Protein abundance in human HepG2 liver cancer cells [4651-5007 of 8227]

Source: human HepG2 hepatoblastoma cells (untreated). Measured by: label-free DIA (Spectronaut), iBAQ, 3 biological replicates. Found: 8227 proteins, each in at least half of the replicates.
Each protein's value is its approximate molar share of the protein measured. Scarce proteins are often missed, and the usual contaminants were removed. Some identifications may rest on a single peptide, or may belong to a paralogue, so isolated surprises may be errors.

Protein NEDD1 (NEDD1): 6.3 ppm; Vasorin (VASN): 6.3 ppm; Transcription factor Sp3 (SP3): 6.3 ppm; Putative CNGA1-overlapping antisense gene protein (Q8IZM0): 6.3 ppm; Coiled-coil and C2 domain-containing protein 1A (CC2D1A): 6.3 ppm; Uncharacterized protein FAM241A (FAM241A): 6.3 ppm; Lysophosphatidic acid phosphatase type 6 (ACP6): 6.3 ppm; COMM domain-containing protein 9 (COMMD9): 6.3 ppm; Telomeric repeat-binding factor 2 (TERF2): 6.3 ppm.
Phosphatidylinositol-3,5-bisphosphate 3-phosphatase MTMR2 (MTMR2): 6.3 ppm; Pre-mRNA-processing factor 39 (PRPF39): 6.3 ppm; Transmembrane and ubiquitin-like domain-containing protein 1 (TMUB1): 6.3 ppm; G patch domain-containing protein 1 (GPATCH1): 6.3 ppm; Ankyrin repeat and SAM domain-containing protein 1A (ANKS1A): 6.3 ppm; Sideroflexin-5 (SFXN5): 6.3 ppm; Acyl-coenzyme A thioesterase 11 (ACOT11): 6.3 ppm; CWF19-like protein 2 (CWF19L2): 6.3 ppm; Homer protein homolog 3 (HOMER3): 6.3 ppm.
Band 4.1-like protein 3 (EPB41L3): 6.3 ppm; Interferon-stimulated gene 20 kDa protein (ISG20): 6.3 ppm; Nucleolar protein 12 (NOL12): 6.3 ppm; Chromatin assembly factor 1 subunit B (CHAF1B): 6.3 ppm; Polycomb protein SUZ12 (SUZ12): 6.3 ppm; Inositol-tetrakisphosphate 1-kinase (ITPK1): 6.3 ppm; DNA polymerase alpha subunit B (POLA2): 6.3 ppm; Y+L amino acid transporter 2 (SLC7A6): 6.3 ppm; E3 ubiquitin-protein ligase HECTD3 (HECTD3): 6.2 ppm.
Collagen alpha-1(XVIII) chain (COL18A1): 6.2 ppm; WD repeat-containing protein 11 (WDR11): 6.2 ppm; 2-(3-amino-3-carboxypropyl)histidine synthase subunit 2 (DPH2): 6.2 ppm; Integrator complex subunit 3 (INTS3): 6.2 ppm; Anaphase-promoting complex subunit 2 (ANAPC2): 6.2 ppm; Zinc finger CCHC domain-containing protein 10 (ZCCHC10): 6.2 ppm; SH3 and PX domain-containing protein 2B (SH3PXD2B): 6.2 ppm; Calcineurin subunit B type 1 (PPP3R1): 6.2 ppm; Mediator of DNA damage checkpoint protein 1 (MDC1): 6.2 ppm.
Protein phosphatase EYA3 (EYA3): 6.2 ppm; Centrosomal protein 43 (CEP43): 6.2 ppm; WD repeat-containing protein 13 (WDR13): 6.2 ppm; Leucine-rich repeat protein SHOC-2 (SHOC2): 6.2 ppm; ETS domain-containing transcription factor ERF (ERF): 6.2 ppm; Upstream-binding protein 1 (UBP1): 6.2 ppm; Migration and invasion enhancer 1 (MIEN1): 6.2 ppm; Putative ATP-dependent RNA helicase DHX57 (DHX57): 6.2 ppm; DNA mismatch repair protein Msh3 (MSH3): 6.2 ppm.
Integrator complex assembly factor WDR73 (WDR73): 6.2 ppm; Protein FAM210A (FAM210A): 6.2 ppm; Peptide-N(4)-(N-acetyl-beta-glucosaminyl)asparagine amidase (NGLY1): 6.2 ppm; RCC1 domain-containing protein 1 (RCCD1): 6.2 ppm; Probable thioesterase PNKD (PNKD): 6.2 ppm; Transforming acidic coiled-coil-containing protein 1 (TACC1): 6.2 ppm; 2'-5'-oligoadenylate synthase 3 (OAS3): 6.1 ppm; PH-interacting protein (PHIP): 6.1 ppm; Protein Abitram (ABITRAM): 6.1 ppm.
F-box only protein 4 (FBXO4): 6.1 ppm; Eukaryotic translation initiation factor 1b (EIF1B): 6.1 ppm; UPF0449 protein C19orf25 (C19orf25): 6.1 ppm; NK-tumor recognition protein (NKTR): 6.1 ppm; Gem-associated protein 4 (GEMIN4): 6.1 ppm; Putative E3 ubiquitin-protein ligase UBR7 (UBR7): 6.1 ppm; Nucleoporin NUP42 (NUP42): 6.1 ppm; Monoacylglycerol lipase ABHD6 (ABHD6): 6.1 ppm; Succinate dehydrogenase [ubiquinone] cytochrome b small subunit, mitochondrial (SDHD): 6.1 ppm.
tRNA (cytosine(72)-C(5))-methyltransferase NSUN6 (NSUN6): 6.1 ppm; Ribosomal oxygenase 1 (RIOX1): 6.1 ppm; Ras GTPase-activating protein 1 (RASA1): 6.1 ppm; F-BAR domain only protein 2 (FCHO2): 6.1 ppm; CKLF-like MARVEL transmembrane domain-containing protein 4 (CMTM4): 6.1 ppm; Ubiquitin-protein ligase E3C (UBE3C): 6.1 ppm; Kinesin-like protein KIF2C (KIF2C): 6.1 ppm; AP-1 complex subunit sigma-3 (AP1S3): 6.1 ppm; Protein O-glucosyltransferase 2 (POGLUT2): 6.1 ppm.
Sororin (CDCA5): 6 ppm; DnaJ homolog subfamily C member 16 (DNAJC16): 6 ppm; Cotranscriptional regulator ARB2A (ARB2A): 6 ppm; Ubiquitin carboxyl-terminal hydrolase 24 (USP24): 6 ppm; Multivesicular body subunit 12A (MVB12A): 6 ppm; Peroxisomal biogenesis factor 3 (PEX3): 6 ppm; E3 ubiquitin-protein ligase RNF25 (RNF25): 6 ppm; Aldo-keto reductase family 1 member D1 (AKR1D1): 6 ppm; Protein PML (PML): 6 ppm.
Transmembrane protein 87A (TMEM87A): 6 ppm; 5'-nucleotidase (NT5E): 6 ppm; RNA polymerase II-associated protein 1 (RPAP1): 6 ppm; RNA polymerase II subunit A C-terminal domain phosphatase (CTDP1): 6 ppm; Exostosin-2 (EXT2): 6 ppm; 3-hydroxy-3-methylglutaryl-coenzyme A reductase (HMGCR): 6 ppm; C4b-binding protein alpha chain (C4BPA): 6 ppm; Mediator of RNA polymerase II transcription subunit 24 (MED24): 6 ppm; Endonuclease III-like protein 1 (NTHL1): 6 ppm.
Non-structural maintenance of chromosomes element 1 homolog (NSMCE1): 6 ppm; BAG family molecular chaperone regulator 1 (BAG1): 6 ppm; RalBP1-associated Eps domain-containing protein 1 (REPS1): 6 ppm; E3 ubiquitin-protein ligase RNF149 (RNF149): 6 ppm; NADPH-dependent 3-demethoxyubiquinone 3-hydroxylase, mitochondrial (COQ7): 6 ppm; Solute carrier family 12 member 7 (SLC12A7): 6 ppm; Centrosomal AT-AC splicing factor (CENATAC): 6 ppm; G patch domain-containing protein 11 (GPATCH11): 5.9 ppm; Transcriptional adapter 3 (TADA3): 5.9 ppm.
MAP7 domain-containing protein 3 (MAP7D3): 5.9 ppm; Presenilin-associated rhomboid-like protein, mitochondrial (PARL): 5.9 ppm; DNA repair protein complementing XP-A cells (XPA): 5.9 ppm; Cytochrome b-245 chaperone 1 (CYBC1): 5.9 ppm; FERM domain-containing protein 8 (FRMD8): 5.9 ppm; Calcium/calmodulin-dependent protein kinase type 1 (CAMK1): 5.9 ppm; Neuromodulin (GAP43): 5.9 ppm; Katanin p80 WD40 repeat-containing subunit B1 (KATNB1): 5.9 ppm; Serine/threonine-protein phosphatase 2A catalytic subunit alpha isoform (PPP2CA): 5.9 ppm.
Zinc finger CCHC domain-containing protein 9 (ZCCHC9): 5.9 ppm; TELO2-interacting protein 2 (TTI2): 5.9 ppm; Dolichyl-diphosphooligosaccharide--protein glycosyltransferase subunit KCP2 (KRTCAP2): 5.9 ppm; Nestin (NES): 5.9 ppm; Transcription initiation factor TFIID subunit 6 (TAF6): 5.9 ppm; Transmembrane protein 254 (TMEM254): 5.9 ppm; Metaxin-3 (MTX3): 5.9 ppm; DNA topoisomerase 3-beta-1 (TOP3B): 5.9 ppm; RAB11-binding protein RELCH (RELCH): 5.9 ppm.
Tyrosine-protein phosphatase non-receptor type substrate 1 (SIRPA): 5.9 ppm; Histone-lysine N-methyltransferase SMYD3 (SMYD3): 5.9 ppm; MAP7 domain-containing protein 2 (MAP7D2): 5.9 ppm; Spermatogenesis-associated serine-rich protein 2 (SPATS2): 5.9 ppm; Probable ATP-dependent RNA helicase DHX35 (DHX35): 5.8 ppm; Inositol hexakisphosphate and diphosphoinositol-pentakisphosphate kinase 2 (PPIP5K2): 5.8 ppm; Choline/ethanolamine transporter FLVCR1 (FLVCR1): 5.8 ppm; Secernin-2 (SCRN2): 5.8 ppm; CCR4-NOT transcription complex subunit 11 (CNOT11): 5.8 ppm.
CCAAT/enhancer-binding protein gamma (CEBPG): 5.8 ppm; Calcium-transporting ATPase type 2C member 1 (ATP2C1): 5.8 ppm; Pre-mRNA-splicing factor CWC25 homolog (CWC25): 5.8 ppm; Mitotic interactor and substrate of PLK1 (MISP): 5.8 ppm; Tsukushi (TSKU): 5.8 ppm; Oxidoreductase NAD-binding domain-containing protein 1 (OXNAD1): 5.8 ppm; Complement C2 (C2): 5.8 ppm; Receptor expression-enhancing protein 3 (REEP3): 5.8 ppm; Cytochrome c oxidase copper chaperone (COX17): 5.8 ppm.
Mitochondrial import inner membrane translocase subunit Tim17-A (TIMM17A): 5.8 ppm; Serine palmitoyltransferase 2 (SPTLC2): 5.8 ppm; Mitochondrial thiamine pyrophosphate carrier (SLC25A19): 5.8 ppm; Ribosome quality control complex subunit TCF25 (TCF25): 5.8 ppm; Lysophosphatidylcholine acyltransferase 1 (LPCAT1): 5.8 ppm; Complement C1q tumor necrosis factor-related protein 3 (C1QTNF3): 5.8 ppm; DNA mismatch repair protein Mlh1 (MLH1): 5.8 ppm; Coiled-coil domain-containing protein 85C (CCDC85C): 5.8 ppm; Telomerase Cajal body protein 1 (WRAP53): 5.7 ppm.
N-alpha-acetyltransferase 40 (NAA40): 5.7 ppm; DNA-directed RNA polymerase III subunit RPC7 (POLR3G): 5.7 ppm; Transcription initiation factor TFIID subunit 4 (TAF4): 5.7 ppm; E3 ubiquitin-protein ligase TRIM32 (TRIM32): 5.7 ppm; Regulator of nonsense transcripts 2 (UPF2): 5.7 ppm; Transcriptional enhancer factor TEF-1 (TEAD1): 5.7 ppm; Transportin-2 (TNPO2): 5.7 ppm; Cytoplasmic protein NCK2 (NCK2): 5.7 ppm; N-lysine methyltransferase SMYD2 (SMYD2): 5.7 ppm.
F-box/LRR-repeat protein 18 (FBXL18): 5.7 ppm; Ankyrin repeat and MYND domain-containing protein 2 (ANKMY2): 5.7 ppm; Chromodomain-helicase-DNA-binding protein 1 (CHD1): 5.7 ppm; Cleavage stimulation factor subunit 2 tau variant (CSTF2T): 5.7 ppm; Protein CASP (CUX1): 5.7 ppm; Bcl-2-related ovarian killer protein (BOK): 5.7 ppm; NF-kappa-B inhibitor alpha (NFKBIA): 5.7 ppm; Alpha-ketoglutarate-dependent dioxygenase alkB homolog 4 (ALKBH4): 5.7 ppm; Anoctamin-10 (ANO10): 5.7 ppm.
DNA polymerase delta subunit 3 (POLD3): 5.6 ppm; Ubiquitin carboxyl-terminal hydrolase 19 (USP19): 5.6 ppm; Structural maintenance of chromosomes protein 6 (SMC6): 5.6 ppm; Tetraspanin-6 (TSPAN6): 5.6 ppm; Elongation factor-like GTPase 1 (EFL1): 5.6 ppm; ADP-ribosylation factor-binding protein GGA3 (GGA3): 5.6 ppm; CTTNBP2 N-terminal-like protein (CTTNBP2NL): 5.6 ppm; Fas apoptotic inhibitory molecule 1 (FAIM): 5.6 ppm; Insulin-like growth factor-binding protein 1 (IGFBP1): 5.6 ppm.
Muskelin (MKLN1): 5.6 ppm; Cell adhesion molecule 4 (CADM4): 5.6 ppm; Mediator of RNA polymerase II transcription subunit 1 (MED1): 5.6 ppm; Formylglycine-generating enzyme (SUMF1): 5.6 ppm; Alpha-mannosidase 2C1 (MAN2C1): 5.6 ppm; Protein bicaudal D homolog 2 (BICD2): 5.6 ppm; Signal transducer and activator of transcription 5A (STAT5A): 5.6 ppm; CTD small phosphatase-like protein 2 (CTDSPL2): 5.6 ppm; Endothelin-converting enzyme 1 (ECE1): 5.6 ppm.
WASH complex subunit 2A (WASHC2A): 5.6 ppm; Gigaxonin (GAN): 5.6 ppm; Probable E3 ubiquitin-protein ligase IRF2BPL (IRF2BPL): 5.6 ppm; FERM, ARHGEF and pleckstrin domain-containing protein 2 (FARP2): 5.6 ppm; Butyrophilin subfamily 2 member A1 (BTN2A1): 5.6 ppm; Matrix metalloproteinase-15 (MMP15): 5.6 ppm; Forkhead box protein P1 (FOXP1): 5.6 ppm; Protein archease (ZBTB8OS): 5.6 ppm; Major centromere autoantigen B (CENPB): 5.6 ppm.
OTU domain-containing protein 4 (OTUD4): 5.5 ppm; Deoxyguanosine kinase, mitochondrial (DGUOK): 5.5 ppm; Protein mono-ADP-ribosyltransferase PARP4 (PARP4): 5.5 ppm; Rab GTPase-binding effector protein 1 (RABEP1): 5.5 ppm; Tubulin--tyrosine ligase (TTL): 5.5 ppm; Small integral membrane protein 26 (SMIM26): 5.5 ppm; Polypeptide N-acetylgalactosaminyltransferase 10 (GALNT10): 5.5 ppm; Ubiquitin-like modifier-activating enzyme ATG7 (ATG7): 5.5 ppm; Kinesin-like protein KIF1B (KIF1B): 5.5 ppm.
Phospholipase ABHD3 (ABHD3): 5.5 ppm; Complement decay-accelerating factor (CD55): 5.5 ppm; Receptor-binding cancer antigen expressed on SiSo cells (EBAG9): 5.5 ppm; Centrosomal protein of 44 kDa (CEP44): 5.5 ppm; ATP-binding cassette sub-family C member 3 (ABCC3): 5.5 ppm; Serine/threonine-protein kinase TAO1 (TAOK1): 5.4 ppm; Clusterin (CLU): 5.4 ppm; Disintegrin and metalloproteinase domain-containing protein 9 (ADAM9): 5.4 ppm; Obscurin-like protein 1 (OBSL1): 5.4 ppm.
Bromodomain-containing protein 8 (BRD8): 5.4 ppm; SWI/SNF-related matrix-associated actin-dependent regulator of chromatin subfamily D member 3 (SMARCD3): 5.4 ppm; Integrator complex subunit 14 (INTS14): 5.4 ppm; Cyclin-H (CCNH): 5.4 ppm; BRISC and BRCA1-A complex member 1 (BABAM1): 5.4 ppm; Peroxisomal membrane protein PEX13 (PEX13): 5.4 ppm; F-box only protein 9 (FBXO9): 5.4 ppm; Threonine synthase-like 1 (THNSL1): 5.4 ppm; Hepatocyte nuclear factor 3-beta (FOXA2): 5.4 ppm.
Serine/threonine-protein phosphatase 2A 56 kDa regulatory subunit alpha isoform (PPP2R5A): 5.4 ppm; HIRA-interacting protein 3 (HIRIP3): 5.4 ppm; Transcription factor Sp1 (SP1): 5.4 ppm; Platelet glycoprotein 4 (CD36): 5.4 ppm; Phosphatidylinositol 5-phosphate 4-kinase type-2 beta (PIP4K2B): 5.4 ppm; T-cell immunomodulatory protein (ITFG1): 5.4 ppm; Ubiquitin-conjugating enzyme E2 S (UBE2S): 5.4 ppm; F-box-like/WD repeat-containing protein TBL1X (TBL1X): 5.4 ppm; AT-rich interactive domain-containing protein 3B (ARID3B): 5.4 ppm.
Radical S-adenosyl methionine domain-containing protein 1, mitochondrial (RSAD1): 5.4 ppm; Membrane-associated guanylate kinase, WW and PDZ domain-containing protein 1 (MAGI1): 5.4 ppm; Cdc42 effector protein 4 (CDC42EP4): 5.4 ppm; Maspardin (SPG21): 5.4 ppm; Protein disulfide isomerase CRELD2 (CRELD2): 5.4 ppm; Ankyrin repeat domain-containing protein 46 (ANKRD46): 5.3 ppm; Rab proteins geranylgeranyltransferase component A 1 (CHM): 5.3 ppm; Ligand-dependent nuclear receptor-interacting factor 1 (LRIF1): 5.3 ppm; Protein SCAF11 (SCAF11): 5.3 ppm.
Syndetin (VPS50): 5.3 ppm; Signal transducer and activator of transcription 2 (STAT2): 5.3 ppm; 2-oxoisovalerate dehydrogenase subunit beta, mitochondrial (BCKDHB): 5.3 ppm; SAGA-associated factor 29 (SGF29): 5.3 ppm; Acyl-CoA-binding domain-containing protein 5 (ACBD5): 5.3 ppm; Glucokinase regulatory protein (GCKR): 5.3 ppm; Signal transducer and activator of transcription 5B (STAT5B): 5.3 ppm; GPI ethanolamine phosphate transferase 2, catalytic subunit (PIGG): 5.3 ppm; Receptor-type tyrosine-protein phosphatase kappa (PTPRK): 5.3 ppm.
Nck-associated protein 1-like (NCKAP1L): 5.3 ppm; Uncharacterized protein C1orf50 (C1orf50): 5.3 ppm; Terminal nucleotidyltransferase 4B (TENT4B): 5.3 ppm; Nuclear envelope integral membrane protein 1 (NEMP1): 5.3 ppm; Deoxynucleotidyltransferase terminal-interacting protein 1 (DNTTIP1): 5.3 ppm; Thymidine kinase 2, mitochondrial (TK2): 5.3 ppm; WD repeat-containing protein 89 (WDR89): 5.3 ppm; DnaJ homolog subfamily C member 21 (DNAJC21): 5.3 ppm; Tumor necrosis factor receptor superfamily member 6 (FAS): 5.3 ppm.
Transmembrane protein 201 (TMEM201): 5.3 ppm; WD repeat domain phosphoinositide-interacting protein 1 (WIPI1): 5.3 ppm; Trafficking protein particle complex subunit 8 (TRAPPC8): 5.3 ppm; RNA binding motif protein, X-linked-like-1 (RBMXL1): 5.3 ppm; Protein-S-isoprenylcysteine O-methyltransferase (ICMT): 5.3 ppm; Protein O-mannosyl-transferase TMTC3 (TMTC3): 5.3 ppm; Golgi phosphoprotein 3-like (GOLPH3L): 5.3 ppm; MICAL-like protein 1 (MICALL1): 5.2 ppm; Short transient receptor potential channel 4-associated protein (TRPC4AP): 5.2 ppm.
Acyl-CoA:lysophosphatidylglycerol acyltransferase 1 (LPGAT1): 5.2 ppm; Pumilio homolog 2 (PUM2): 5.2 ppm; CD63 antigen (CD63): 5.2 ppm; TBC1 domain family member 20 (TBC1D20): 5.2 ppm; Trafficking protein particle complex subunit 12 (TRAPPC12): 5.2 ppm; Biogenesis of lysosome-related organelles complex 1 subunit 5 (BLOC1S5): 5.2 ppm; Beta-1,4-galactosyltransferase 7 (B4GALT7): 5.2 ppm; Transcriptional repressor CTCF (CTCF): 5.2 ppm; Alpha-galactosidase A (GLA): 5.2 ppm.
Induced myeloid leukemia cell differentiation protein Mcl-1 (MCL1): 5.2 ppm; Nucleotidyltransferase MB21D2 (MB21D2): 5.2 ppm; TNF receptor-associated factor 2 (TRAF2): 5.2 ppm; Retinitis pigmentosa 9 protein (RP9): 5.2 ppm; Interferon gamma receptor 1 (IFNGR1): 5.2 ppm; Protein SPT2 homolog (SPTY2D1): 5.2 ppm; RNA-binding protein 47 (RBM47): 5.2 ppm; Cullin-7 (CUL7): 5.2 ppm; MIF4G domain-containing protein (MIF4GD): 5.2 ppm.
Active breakpoint cluster region-related protein (ABR): 5.2 ppm; Golgin subfamily A member 1 (GOLGA1): 5.1 ppm; Protein BRICK1 (BRK1): 5.1 ppm; Spartin (SPART): 5.1 ppm; Cytochrome P450 4F11 (CYP4F11): 5.1 ppm; Deubiquitinating protein VCPIP1 (VCPIP1): 5.1 ppm; Putative heat shock protein HSP 90-alpha A5 (HSP90AA5P): 5.1 ppm; Importin subunit alpha-6 (KPNA5): 5.1 ppm; Protein lin-28 homolog A (LIN28A): 5.1 ppm.
Eukaryotic translation initiation factor 4E-binding protein 1 (EIF4EBP1): 5.1 ppm; Biogenesis of lysosome-related organelles complex 1 subunit 2 (BLOC1S2): 5.1 ppm; Profilin-3 (PFN3): 5.1 ppm; E3 ubiquitin-protein ligase ARIH2 (ARIH2): 5.1 ppm; Nucleolar MIF4G domain-containing protein 1 (NOM1): 5.1 ppm; Bis(5'-adenosyl)-triphosphatase (FHIT): 5.1 ppm; Cilia- and flagella-associated protein 410 (CFAP410): 5.1 ppm; Alpha-tocopherol transfer protein-like (TTPAL): 5.1 ppm; Geranylgeranyl transferase type-1 subunit beta (PGGT1B): 5.1 ppm.
Ubiquitin carboxyl-terminal hydrolase 3 (USP3): 5.1 ppm; BLOC-1-related complex subunit 6 (BORCS6): 5.1 ppm; Choline transporter-like protein 1 (SLC44A1): 5.1 ppm; G patch domain-containing protein 8 (GPATCH8): 5.1 ppm; Cyclic AMP-dependent transcription factor ATF-1 (ATF1): 5.1 ppm; Nucleolar protein 8 (NOL8): 5.1 ppm; Integrator complex subunit 5 (INTS5): 5.1 ppm; Mitogen-activated protein kinase kinase kinase kinase 3 (MAP4K3): 5.1 ppm; Heme A synthase COX15 (COX15): 5.1 ppm.
Protein ARV1 (ARV1): 5 ppm; Myosin regulatory light polypeptide 9 (MYL9): 5 ppm; Supervillin (SVIL): 5 ppm; Chondroitin sulfate synthase 2 (CHPF): 5 ppm; Protein naked cuticle homolog 1 (NKD1): 5 ppm; Cyclin-dependent kinase inhibitor 1 (CDKN1A): 5 ppm; Autophagy-related protein 13 (ATG13): 5 ppm; Calcium uptake protein 1, mitochondrial (MICU1): 5 ppm; Lysophospholipase D GDPD1 (GDPD1): 5 ppm.
Inositol polyphosphate 5-phosphatase OCRL (OCRL): 5 ppm; Small VCP/p97-interacting protein (SVIP): 5 ppm; Protein MIS12 homolog (MIS12): 5 ppm; Uroporphyrinogen-III synthase (Mgu): 5 ppm; Phosphatidylinositol 3,4,5-trisphosphate 5-phosphatase 2 (INPPL1): 5 ppm; Partitioning defective 3 homolog (PARD3): 5 ppm; Elongator complex protein 5 (ELP5): 5 ppm; Nuclear factor related to kappa-B-binding protein (NFRKB): 5 ppm; Serine protease HTRA3 (HTRA3): 5 ppm.
Caspase-4 (CASP4): 5 ppm; Interferon-related developmental regulator 1 (IFRD1): 5 ppm; Protein TMED8 (TMED8): 5 ppm; Protein arginine N-methyltransferase 7 (PRMT7): 5 ppm; Biotin--protein ligase (HLCS): 5 ppm; H/ACA ribonucleoprotein complex non-core subunit NAF1 (NAF1): 5 ppm; Importin-11 (IPO11): 5 ppm; TATA-binding protein-associated factor 172 (BTAF1): 5 ppm; Sortilin-related receptor (SORL1): 5 ppm.
LIM domain-containing protein 2 (LIMD2): 5 ppm; tRNA-splicing endonuclease subunit Sen54 (TSEN54): 5 ppm; GATOR2 complex protein MIOS (MIOS): 5 ppm; C2 domain-containing protein 5 (C2CD5): 5 ppm; Matrilin-3 (MATN3): 4.9 ppm; GTPase HRas (HRAS): 4.9 ppm; Mediator of RNA polymerase II transcription subunit 30 (MED30): 4.9 ppm; Probable tRNA(His) guanylyltransferase (THG1L): 4.9 ppm; DNA-directed RNA polymerase I subunit RPA43 (POLR1F): 4.9 ppm.
Pleckstrin homology-like domain family A member 2 (PHLDA2): 4.9 ppm; Starch-binding domain-containing protein 1 (STBD1): 4.9 ppm; WASH complex subunit 4 (WASHC4): 4.9 ppm; Protein ENL (MLLT1): 4.9 ppm; Phosphatidylserine synthase 1 (PTDSS1): 4.9 ppm; TATA element modulatory factor (TMF1): 4.9 ppm; Borealin (CDCA8): 4.9 ppm; E3 ubiquitin-protein ligase Hakai (CBLL1): 4.9 ppm; Protein canopy homolog 4 (CNPY4): 4.9 ppm.
H(+)/Cl(-) exchange transporter 7 (CLCN7): 4.9 ppm; Methionine-R-sulfoxide reductase B2, mitochondrial (MSRB2): 4.9 ppm; Caspase-10 (CASP10): 4.9 ppm; Mediator of RNA polymerase II transcription subunit 8 (MED8): 4.9 ppm; Transcription initiation factor TFIID subunit 5 (TAF5): 4.9 ppm; Integrator complex subunit 10 (INTS10): 4.9 ppm.